## Gasterosteus aculeatus G3NS16, Cystatin kininogen-type domain-containing protein

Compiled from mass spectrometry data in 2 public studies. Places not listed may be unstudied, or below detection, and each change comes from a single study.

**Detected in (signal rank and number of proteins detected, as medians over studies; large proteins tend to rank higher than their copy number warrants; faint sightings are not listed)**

body cavity fluid (Gasterosteus aculeatus with Schistocephalus solidus)	no. 7 of 180 (1 study)
body cavity fluid	no. 7 of 150 (1 study)
gill	no. 270 of 1200 (1 study)